SS18, Protein SSXT in Homo sapiens

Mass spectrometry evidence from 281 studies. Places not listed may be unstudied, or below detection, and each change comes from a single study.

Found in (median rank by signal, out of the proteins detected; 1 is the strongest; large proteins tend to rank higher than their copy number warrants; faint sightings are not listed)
- DKFZ-BT40 cells | rank 980 of 5600 (1 study)
- DKFZ-BT66 cells | rank 1100 of 5700 (1 study)
- double-positive cells | rank 1600 of 5800 (1 study)
- BEAS-2B cells | rank 1100 of 2600 (1 study)
- CD8+ CAR-T cells | rank 2000 of 6400 (1 study)
- neurons | rank 2000 of 5800 (1 study)
- skin organoid epidermis | rank 2200 of 7100 (1 study)
- OPM-2 cells | rank 2600 of 8100 (1 study)
- lymphoma cell lines | rank 2800 of 9100 (1 study)
- melanoma tumor | rank 1600 of 2700 (1 study)
- bone marrow plasma cells | rank 1600 of 2800 (1 study)
- LP-1 cells | rank 2800 of 8100 (1 study)
- EBC-1 cells | rank 2200 of 5000 (2 studies, 1800 to 2600)
- AML cells | rank 2500 of 6000 (1 study)
- Kasumi-1 cells | rank 2100 of 4500 (1 study)
- HMy2.C1R cells | rank 2900 of 7700 (1 study)
- neural progenitor cells | rank 2600 of 6500 (2 studies, 1200 to 4100)
- blastocyst | rank 2500 of 5800 (1 study)
- T-ALL cells | rank 2900 of 7500 (1 study)
- U1 cells (Homo sapiens with Human immunodeficiency virus 1) | rank 2700 of 6400 (1 study)
- 143B cells | rank 2200 of 4500 (1 study)
- SH-SY5Y cells | rank 2900 of 7300 (10 studies, middle half 2200 to 4000)
- mesangial cells | rank 2800 of 6800 (1 study)
- MD55A3 cells | rank 2900 of 7700 (1 study)
- OCI-Ly1 cells | rank 3000 of 7900 (1 study)
- IMR-32 cells | rank 1900 of 3200 (1 study)
- germinal vesicle oocytes | rank 2600 of 6000 (1 study)
- hESC-derived organoids | rank 2900 of 7200 (1 study)
- HSC-6 cells | rank 2000 of 3200 (1 study)
- HUVEC | rank 3200 of 8500 (3 studies, 3000 to 4300)
- DAOY cells | rank 2900 of 7000 (1 study)
- U937 cells | rank 2600 of 5400 (4 studies, 1800 to 4400)
- SK-N-BE(2)-C cells | rank 2400 of 4700 (1 study)
- jejunal enteroids | rank 2900 of 6700 (1 study)
- SUM159PT cells | rank 2900 of 6400 (2 studies, 2100 to 3600)
- K562 cells | rank 3000 of 7100 (11 studies, middle half 1900 to 4200)
- mammary xenograft tumor (Homo sapiens with Mus musculus) | rank 3200 of 8100 (1 study)
- ALL-SIL cells | rank 2100 of 3300 (1 study)
- PANC-1 cells | rank 3200 of 7800 (3 studies, 3100 to 4300)
- H460 cells | rank 2900 of 6500 (1 study)
- SCC-25 cells | rank 2100 of 3300 (1 study)
- KARPAS-45 cells | rank 2100 of 3400 (1 study)
- induced pluripotent stem cells | rank 3200 of 7700 (9 studies, middle half 2800 to 4300)
- HD-MB03 cells | rank 2400 of 4300 (2 studies, 1700 to 3100)
- Panc 10.05 cells | rank 2700 of 5500 (1 study)
- thymus | rank 2100 of 3100 (1 study)
- colon organoids | rank 3300 of 7500 (1 study)
- MRC-5 cells | rank 2300 of 3500 (1 study)
- THP-1 cells | rank 3000 of 6300 (4 studies, 1400 to 4200)
- MelJuSo cells | rank 3100 of 6700 (1 study)
- ovarian carcinoma | rank 2600 of 4400 (1 study)
- HEK293 cells | rank 3200 of 7000 (19 studies, middle half 2400 to 4400)
- CD4+CCR6+ T cells | rank 2700 of 5000 (1 study)
- THP-1 macrophages | rank 2900 of 5500 (3 studies, 2000 to 3200)
- MM.1S cells | rank 3200 of 6900 (2 studies, 3100 to 3400)
- H9 embryonic stem cells | rank 2600 of 4600 (1 study)
- HEK293T cells (Homo sapiens with Severe acute respiratory syndrome coronavirus 2) | rank 2800 of 5200 (1 study)
- HEL cells | rank 2900 of 5500 (1 study)
- SW480 cells | rank 3600 of 8500 (1 study)
- embryonic stem cells | rank 3500 of 8100 (4 studies, 1200 to 5300)
- P12-ICHIKAWA cells | rank 2300 of 3300 (1 study)
- LOUCY cells | rank 2400 of 3600 (1 study)
- MDA-MB-231 cells | rank 3300 of 7000 (6 studies, 2600 to 5000)
- ovarian tumor | rank 3600 of 8100 (2 studies, 3400 to 3900)
- SK-MEL-239 cells | rank 2800 of 4700 (1 study)
- 1BR3-hTERT cells | rank 3500 of 7400 (1 study)
- CD34+ hematopoietic stem/progenitor cells | rank 3400 of 7000 (1 study)
- skin fibroblasts | rank 3300 of 6400 (2 studies, 2200 to 4400)
- OCI-AML2 cells | rank 2800 of 4400 (1 study)
- Ramos cells | rank 2800 of 4500 (3 studies, 1600 to 3500)
- DLD-1 cells | rank 4100 of 9300 (2 studies, 3100 to 5000)
- 1321N1 cells | rank 4400 of 11000 (1 study)
- fibroblasts | rank 3700 of 7600 (1 study)
- SK-N-SH cells (Homo sapiens with Severe acute respiratory syndrome coronavirus 2) | rank 2900 of 4600 (1 study)
- iPSC-derived cardiomyocytes | rank 3900 of 8600 (2 studies, 3500 to 4300)
- melanoma | rank 2900 of 4800 (1 study)
- 2-cell embryo | rank 3300 of 6100 (1 study)
- BT40 cells | rank 2900 of 4600 (1 study)
- PSN1 cells | rank 4000 of 8900 (1 study)
- peripheral blood leukemia cells | rank 3300 of 5600 (3 studies, 2700 to 3500)
- Merkel cell carcinoma xenograft tumor (Homo sapiens with Mus musculus) | rank 4500 of 11000 (1 study)
- JeKo-1 cells | rank 3200 of 5500 (1 study)
- medulloblastoma | rank 3900 of 8200 (1 study)
- medulloblastoma tumor | rank 4000 of 8300 (1 study)
- BeWo b30 cells | rank 2800 of 4000 (1 study)
- MIA PaCa-2 cells | rank 3200 of 5200 (1 study)
- A375 cells | rank 3600 of 6500 (6 studies, 2300 to 6300)
- AML blasts | rank 3100 of 5000 (1 study)
- leukemic stem/progenitor cells | rank 3900 of 7800 (1 study)
- mesenchymal stem cells | rank 3700 of 6900 (2 studies, 2900 to 4500)
- Huh7 cells | rank 4000 of 7800 (4 studies, 3000 to 7000)
- HEK293T cells | rank 3800 of 7100 (9 studies, middle half 2700 to 4800)
- BT-474 cells | rank 4000 of 8000 (2 studies, 3300 to 4800)
- endothelial colony forming cells | rank 4100 of 8300 (1 study)
- mobilized peripheral blood CD34+ cells | rank 4100 of 8300 (1 study)
- memory T cells | rank 3400 of 5500 (1 study)
- monocyte-derived macrophages | rank 3700 of 6300 (2 studies, 3400 to 4000)
- aortic endothelial cells | rank 4300 of 8600 (1 study)
- Jurkat cells | rank 3800 of 6500 (9 studies, middle half 3400 to 4300)
- kidney tubules | rank 3300 of 5000 (1 study)
- naive T cells | rank 3500 of 5400 (1 study)
- colorectal tumor | rank 4700 of 10000 (1 study)
- SKOV3-IP1 cells | rank 3800 of 6300 (1 study)
- MFM223 and MDA-MB-231 cells | rank 3900 of 6900 (1 study)
- MCF-7 cells | rank 4200 of 7700 (6 studies, 2400 to 5100)
- brain endothelial cells | rank 4400 of 8500 (1 study)
- SNU-C5 cells (Homo sapiens with Escherichia coli) | rank 4500 of 9100 (1 study)
- SaOS-2 cells | rank 3500 of 5400 (2 studies, 2500 to 4600)
- prostate cancer cells | rank 4700 of 9600 (1 study)
- cardiac organoids | rank 3900 of 6600 (1 study)
- GSC456 glioblastoma stem cells | rank 4000 of 7000 (1 study)
- BE(2)-C cells | rank 4100 of 7400 (1 study)
- kidney endothelial cells | rank 4400 of 8500 (1 study)
- BJ-5ta cells | rank 3900 of 6400 (1 study)
- peripheral blood AML blasts | rank 3600 of 5500 (1 study)
- SK-N-BE(2) cells (Homo sapiens with Human alphaherpesvirus 3) | rank 3600 of 5600 (1 study)
- Ewing sarcoma cells | rank 4200 of 7300 (1 study)
- A549 cells | rank 4400 of 8000 (3 studies, 4300 to 5400)
- SNU-C5 cells | rank 4400 of 8000 (1 study)
- stem cell-derived cerebral organoids | rank 3700 of 5600 (1 study)
- MOLT-4 cells | rank 3800 of 6100 (1 study)
- WM239A cells | rank 4200 of 7200 (1 study)
- iPSC-derived cardiac cells | rank 4100 of 6800 (1 study)
- neural stem cells | rank 4500 of 8400 (2 studies, 2200 to 6900)
- lung endothelial cells | rank 4600 of 8500 (1 study)
- SK-N-BE(2) cells | rank 4000 of 6600 (2 studies, 3600 to 4500)
- HFFF-TERT fibroblasts (Homo sapiens with human cytomegalovirus) | rank 4300 of 7300 (1 study)
- HFFF-TERT fibroblasts | rank 4000 of 6400 (2 studies, 3400 to 4700)
- HFFF2 cells (Homo sapiens with Human betaherpesvirus 5) | rank 4200 of 6800 (1 study)
- iPSC-derived macrophages | rank 4900 of 9100 (1 study)
- HFFF-TERT fibroblasts (Homo sapiens with Vaccinia virus) | rank 4100 of 6500 (2 studies, 3400 to 4800)
- MV4-11 cells | rank 4200 of 6700 (5 studies, 1900 to 4300)
- PC-3 cells | rank 4400 of 7500 (2 studies, 3900 to 5000)
- fibroblasts (Homo sapiens with Human betaherpesvirus 5) | rank 4300 of 6900 (1 study)
- cerebral organoids | rank 4200 of 6600 (2 studies, 3200 to 5100)
- MEL202 R625G-DEG cells | rank 4600 of 7900 (1 study)
- liver endothelial cells | rank 4800 of 8400 (1 study)
- cervical squamous cell carcinoma cells | rank 4200 of 6300 (1 study)
- HCT116 cells | rank 4500 of 7200 (9 studies, middle half 3800 to 5600)
- blood outgrowth endothelial cells | rank 4800 of 8300 (1 study)
- HFFF-TERT fibroblasts (Homo sapiens with Human betaherpesvirus 5) | rank 4600 of 7800 (1 study)
- cardiac endothelial cells | rank 4900 of 8400 (1 study)
- foreskin fibroblasts | rank 4500 of 7200 (1 study)
- HPAC cells | rank 4200 of 6100 (1 study)
- A2780 cells | rank 4700 of 7600 (2 studies, 4200 to 5200)
- embryoid bodies | rank 4600 of 7200 (1 study)
- renal proximal tubular epithelial cells (Homo sapiens with BK polyomavirus) | rank 4700 of 7500 (1 study)
- gastric cancer cell lines | rank 4700 of 7500 (1 study)
- renal proximal tubular epithelial cells | rank 4700 of 7500 (1 study)
- RKO cells | rank 4600 of 7000 (1 study)
- Flp-In 293 cells | rank 4800 of 7700 (1 study)
- induced neurons | rank 4800 of 7600 (3 studies, 2400 to 6800)
- GP2d cells | rank 4300 of 6200 (1 study)
- U-87 MG cells | rank 4700 of 7400 (1 study)
- IMR-90 cells | rank 5000 of 8100 (1 study)
- HAP1 cells | rank 5000 of 8100 (4 studies, 2000 to 5300)
- BT-549 cells | rank 4600 of 7000 (1 study)
- MEG-01 cells | rank 4800 of 7400 (1 study)
- HT-1080 cells | rank 5200 of 8500 (2 studies)
- Calu-3 cells (Homo sapiens with Severe acute respiratory syndrome coronavirus 2) | rank 4800 of 7400 (1 study)
- iPSC-derived neuronal cells | rank 4900 of 7600 (1 study)
- urothelial cells | rank 4900 of 7500 (1 study)
- breast tumor | rank 4600 of 6700 (1 study)
- urothelial cells (Homo sapiens with BK polyomavirus) | rank 4900 of 7500 (1 study)
- BT-20 cells | rank 5100 of 8100 (1 study)
- LS180 cells | rank 5900 of 11000 (1 study)
- HFFF2 cells | rank 4600 of 6700 (1 study)
- TEX cells | rank 4700 of 6800 (1 study)
- U2OS cells | rank 5100 of 8000 (3 studies, 3600 to 5600)
- iPSC-derived neural cells | rank 5300 of 8300 (1 study)
- HT-29 cells | rank 5700 of 9400 (2 studies, 5300 to 6100)
- MDA-MB-468 cells | rank 6100 of 11000 (1 study)
- NCI-H660 cells | rank 5800 of 9500 (1 study)
- MCF10A cells | rank 5500 of 8400 (2 studies, 5100 to 5900)
- lentoid bodies | rank 5600 of 8700 (1 study)
- NALM-6 cells | rank 5500 of 8100 (1 study)
- HepG2 cells | rank 5400 of 7800 (5 studies, 2000 to 5900)
- JJN-3 cells | rank 5800 of 8400 (1 study)
- T-REx-293 cells | rank 6200 of 8900 (1 study)
- SK-MEL-28 cells | rank 6900 of 11000 (1 study)

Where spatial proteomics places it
- nucleus | NCI-H1975 cells, U2OS cells
- nucleosol | HCC827 cells, NCI-H322 cells

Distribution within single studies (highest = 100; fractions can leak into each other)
- bone cancer cell lines 100, haematopoietic and lymphoid cancer cell lines 84, prostate cancer cell lines 52, autonomic ganglia cancer cell lines 51, down to pleura cancer cell lines 31
- PH5CH hepatocytes 100, HLE cells 76, HLF cells 46, Huh7 cells 34, down to HuH-1 cells 11
- Panc 10.05 cells 100, PANC-1 cells 79, HPAC cells 38, SW1990 cells 23, down to MIA PaCa-2 cells 8
- PH5CH cells 100, HLE cells 76, HLF cells 46, PH5CH-LTm cells 39, down to PH5CM-LTb1 cells 10
- fractions of neural stem cells: nucleus 100, whole 31, cytosol 12

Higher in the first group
- chromatin fraction of human BLaER1 cells | 24 h after induction vs uninduced, both DMSO vehicle | 1.9-fold (n=3)
- human HCT116 colorectal cancer cells | BRG1 knockout after 8 months vs early time point | 1.5-fold (n=2)
- human HEK293T cells | abasic-modified miR-34a vs negative control siRNA | 1.3-fold (n=5)
- human HEK293T cells | 15 µM BI8626 (24 h) vs DMSO vehicle | 2.1-fold (n=4)
- human induced pluripotent stem cells 201B7 vs human dermal fibroblasts HDF1388 in culture | iPSC 201B7 vs parental dermal fibroblasts | 2-fold (n=3)
- human iPSC-derived cardiomyocytes | day 60 vs day 5 of maturation, wild type | 3.1-fold (n=3)
- human NGN3-inducible iPSC-derived neurons (NGN3m line) differentiated in culture | day 3 vs day 0 of doxycycline-induced NGN3 differentiation | 1.8-fold (n=3)
- human K029A melanoma cells | chronic BRAF-inhibitor resistant vs parental, both DMSO-treated | 1.4-fold (n=3)
- human SK-MEL-2 melanoma cells | CDS2 knockout vs control sgRNA | 2.5-fold (n=4)
- human SK-N-BE2 neuroblastoma cells expressing Cas9 | MPP8 knockout vs non-targeting control | quantified only in MPP8 knockout (n=3)

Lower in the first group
- human ASC/TERT1 adipose-derived mesenchymal stem cells carrying an empty vector | osteogenic induction for 14 days vs growth medium (day 0), mock control cells | 2.6-fold (n=3)
- primary B cells isolated from human peripheral blood and cultured | EBV infection (2 days) vs uninfected | 1.6-fold (n=3)
- primary B cells isolated from human peripheral blood and cultured | EBV infection (4 days) vs uninfected | 1.5-fold (n=3)
- primary B cells isolated from human peripheral blood and cultured | EBV infection (7 days) vs uninfected | 1.6-fold (n=3)
- primary B cells isolated from human peripheral blood and cultured | EBV infection (14 days) vs uninfected | 1.5-fold (n=3)
- primary B cells isolated from human peripheral blood and cultured | EBV infection (28 days) vs uninfected | 1.6-fold (n=3)
- human Calu-3 lung adenocarcinoma cells | ancestral SARS-CoV-2 (7 days) vs not infected | 1.3-fold (n=3)
- differentiated epithelial cells of human colon organoids grown in vitro vs stem cells of human colon organoids grown in vitro | differentiated cells vs stem cells | 1.6-fold (n=3)
- 10-week cortical organoids differentiated from human induced pluripotent stem cells vs human induced pluripotent stem cells (UCLiOO017-A-1 line) | cortical organoids (IDMA medium) vs undifferentiated iPSCs | quantified only in iPSC (n=3)
- human neural stem cells differentiated in culture for 14 days vs human neural stem cells in culture | 14 days of differentiation (PBS) vs undifferentiated | 1.6-fold (n=3)
- human HEK293T cells | MG132 vs DMSO in cysteine-free medium | 1.7-fold (n=4)
- human HMC3 microglial cells | Torin2 (24 h) vs DMSO | 1.7-fold (n=3)
- proliferative early-passage human IMR90 lung fibroblasts | Inflachromene (5 days) vs untreated | 3.9-fold (n=3)
- induced hepatocytes differentiated from human iPSCs in culture vs human induced pluripotent stem cells | induced hepatocytes vs iPSCs, both control | 2.7-fold (n=5)
- human hiPSC-derived Ngn2-induced neurons vs human hiPSCs | Ngn2-induced neurons (18 days) vs hiPSCs | 8.9-fold (n=2)
- H9 human embryonic stem cells differentiating into induced neurons by NGN2 induction | day 2 vs day 0 of neuronal differentiation | 1.5-fold (n=2)
- H9 human embryonic stem cells differentiating into induced neurons by NGN2 induction | day 4 vs day 0 of neuronal differentiation | 1.5-fold (n=2)
- H9 human embryonic stem cells differentiating into induced neurons by NGN2 induction | day 8 vs day 0 of neuronal differentiation | 1.5-fold (n=2)
- H9 human embryonic stem cells differentiating into induced neurons by NGN2 induction | day 10 vs day 0 of neuronal differentiation | 1.5-fold (n=2); this study has 4 more such comparisons
- human iPSC-derived cells carrying doxycycline-inducible NGN2, cultured feeder-free | day 14 of neuronal induction vs undifferentiated iPSCs | 2.5-fold (n=3)
- human iPSC-derived cardiomyocytes | day 60 vs day 5 of maturation, cTnC D65A mutant | 49-fold (n=3)
- human induced pluripotent stem cells differentiated into keratinocytes in culture | day 17 of differentiation vs day 0 | 2.6-fold (n=5)
- human Ff-I01 iPSCs differentiated into hepatocyte-like cells in 2D culture | day 4 of differentiation vs day 0 iPSCs | 1.4-fold (n=2)
- human Ff-I01 iPSCs differentiated into hepatocyte-like cells in 2D culture | day 13 of differentiation vs day 0 iPSCs | 1.6-fold (n=3)
- human Ff-I01 iPSCs differentiated into hepatocyte-like cells in 2D culture | day 17 of differentiation vs day 0 iPSCs | 2.7-fold (n=2)
- human Ff-I01 iPSCs differentiated into hepatocyte-like cells in 2D culture | day 21 of differentiation vs day 0 iPSCs | 3.4-fold (n=3)
- human K562 chronic myeloid leukemia cells and their imatinib-resistant derivative ImR | imatinib-resistant ImR vs parental K562, both drug-free | 1.4-fold (n=4)
- immortalized human KM155C25 skeletal muscle satellite cells | differentiation day 1 (24 h) vs proliferating myoblasts (day -1) | 1.4-fold (n=3)
- immortalized human KM155C25 skeletal muscle satellite cells | differentiation day 2 (48 h) vs proliferating myoblasts (day -1) | 1.5-fold (n=3)
- immortalized human KM155C25 skeletal muscle satellite cells | differentiation day 3 (72 h) vs proliferating myoblasts (day -1) | 1.8-fold (n=3)
- immortalized human KM155C25 skeletal muscle satellite cells | differentiation day 4 (96 h) vs proliferating myoblasts (day -1) | 2-fold (n=3)
- human MCF7 breast cancer cells | long-term estrogen-deprived (LTED) vs parental, both serum-starved and unstimulated | 1.6-fold (n=3)
- human MDA-MB-231 breast cancer cells | palbociclib (7 days) vs DMSO, in serum-containing medium | 1.7-fold (n=2)
- human MDA-MB-231 breast cancer cells | palbociclib (7 days) vs DMSO, serum-free medium for the last 24 h | 1.6-fold (n=3)
- human OCI-Ly18 diffuse large B cell lymphoma cells | DOT1L inhibitor plus EZH2 inhibitor vs DMSO | 1.6-fold (n=4)
- human OE33 oesophageal adenocarcinoma cells | radioresistant OE33R vs parental radiosensitive OE33P | 1.5-fold (n=4)
- human PANC-1 pancreatic cancer cells | PRLX-93936 (500 nM, 10 h) vs DMSO | 1.6-fold (n=3)
- pancreatic cells differentiated in vitro from human embryonic stem cell line HUES8 | day 59 duct-like organoids vs day 13 pancreatic progenitors | 1.4-fold (n=3)
- human PaTu-8902 pancreatic cancer cells | 5 uM brequinar (7 days) vs DMSO | 1.9-fold (n=3)
- human ReNcell neural stem cells differentiated into neurons | day 8 vs day 0 of neuronal induction, 2D culture | 1.5-fold (n=2)
- human ReNcell neural stem cells differentiated into neurons | day 18 vs day 0 of neuronal induction, 2D culture | 2.2-fold (n=2)
- human ReNcell neural stem cells differentiated into neurons | day 8 vs day 0 of neuronal induction, 3D culture | 1.6-fold (n=2)
- human ReNcell neural stem cells differentiated into neurons | day 18 vs day 0 of neuronal induction, 3D culture | 2.2-fold (n=2)
- human SH-SY5Y neuroblastoma cells | retinoic acid in 3% FBS for 6 days vs undifferentiated | 1.8-fold (n=3)
- chromatin fraction of human U2OS cells | H2O2 (20 min) vs untreated | 1.6-fold (n=4)
- chromatin fraction of human U2OS cells | H2O2 (60 min) vs untreated | 1.8-fold (n=4)

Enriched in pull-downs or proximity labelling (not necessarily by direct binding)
- anti-ARID1A co-immunoprecipitations from human HBLAK urothelial cells | ARID1A antibody pull-down vs IgG control | quantified only in ARID1A IP (n=3)
- streptavidin pull-downs of biotinylated nuclear proteins from human HCT116 cells | RBM42-APEX2 pull-down vs parental control without APEX2, both etoposide-treated | quantified only in RBM42-APEX2 etoposide (n=3)
- APEX proximity-labelling streptavidin pull-downs from human HEK293 cells expressing mu-opioid receptor | EYA4-APEX vs cytosolic APEX | 21-fold (n=3)
- anti-HA immunoprecipitates from human HEK293 Flp-In T-REx FAM136A knockout cells grown on glucose | HA-CCDC127 pull-down vs mock, both in FAM136A knockout cells | quantified only in HA-CCDC127 (n=4)
- GlcNAz click-chemistry pull-downs from human HEK293T cells | GlcNAz labeling vs no GlcNAz | 15-fold (n=3)
- anti-FLAG pull-downs from human HEK293T cells | FLAG-Nup50 (aa 1-120) pull-down vs empty vector | quantified only in FLAG-Nup50 1-120 (n=3)
- streptavidin-bead pull-downs from human HEK293T cell lysate | nucleosome pull-down vs empty beads | 12-fold (n=3)
- streptavidin-bead pull-downs from human HEK293T cell lysate | chromatosome (unmodified H1.2) pull-down vs empty beads | 11-fold (n=3)
- nuclear extracts of human embryonic stem cell-derived retinal pigmented epithelium (hES-RPE) cells | BRG1 immunoprecipitation vs IgG control | quantified only in BRG1 IP (n=3)
- anti-AAK1 immunoprecipitates from human hTERT RPE1 cells | anti-AAK1 IP from wild-type vs AAK1 knockout cells | 4.6-fold (n=4)
- anti-FLAG pull-downs from human MCF10A cells | ARID1A bait pull-down vs no-bait control, both etoposide-treated | quantified only in ARID1A (n=3)
- anti-FLAG pull-downs from human MCF10A cells | SMARCB1 bait pull-down vs no-bait control, both etoposide-treated | quantified only in SMARCB1 (n=3)
- anti-IgG, anti-CXXC1 and anti-SETD1 immunoprecipitations from human multiple myeloma cells | CXXC1 pull-down vs IgG control | 6.6-fold (n=4)
- XO44 probe pull-downs from human MV4-11 cells | 1 µM XO44 probe vs no probe (DMSO only) | 2.6-fold (n=2)
- streptavidin pull-downs of newly synthesized extracellular matrix proteins from human NCI-H358 lung carcinoma cells grown in decellularized rat lung scaffolds | Ac4GalNAz-labelled pull-down vs vehicle (DMSO) pull-down | 5.6-fold (n=3)
- streptavidin pull-downs of newly synthesized extracellular matrix proteins from human NCI-H358 lung carcinoma cell tumoroids | Ac4GalNAz-labelled pull-down vs vehicle (DMSO) pull-down | quantified only in tumoroid Ac4GalNAz (n=4)
- co-immunoprecipitations from nuclear fractions of human NCI-H660 cells | anti-BAF155 pull-down vs rabbit IgG control | quantified only in BAF155 H660 (n=3)
- anti-ARID1A co-immunoprecipitations from human UROtsa urothelial cells | ARID1A antibody pull-down vs IgG control | 120-fold (n=3)

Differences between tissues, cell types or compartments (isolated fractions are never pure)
- Homo sapiens CD4+ T cells | nucleus vs cytosol, resting cells | 2.6-fold higher (n=3)
- Homo sapiens HEK293F cells | nuclear fraction vs cytoplasmic fraction | quantified only in nucleus input (n=4)
- Homo sapiens | HepG2 cells vs PH5CH hepatocytes | 8.8-fold lower (n=3)
- Homo sapiens | hiPS cells vs HEK293 cells, both carrying inducible KRAB-dCas9 | 2.6-fold higher (n=3)
- human neural stem cells | nucleus vs whole cell input | 2.8-fold higher (n=4)
- human neural stem cells | nucleus vs cytosol | 7.5-fold higher (n=4)
- Homo sapiens | hSYN1::dTomato+ neurons vs SOX2::EGFP+ progenitors at day 40 | 1.8-fold lower (n=3)
- Homo sapiens | hSYN1::dTomato+ neurons vs SOX2::EGFP+ progenitors at day 60 | 1.5-fold lower (n=3)
- Homo sapiens | hSYN1::dTomato+ neurons vs SOX2::EGFP+ progenitors at day 90 | 1.5-fold lower (n=3)
- Homo sapiens | hSYN1::dTomato+ neurons vs SOX2::EGFP+ progenitors at day 120 | 1.5-fold lower (n=3)

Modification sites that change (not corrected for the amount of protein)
- K13 acetylation (Q15532): human JJN3 multiple myeloma cells | KANSL2 knockout vs wild type | 1.4-fold higher (n=4)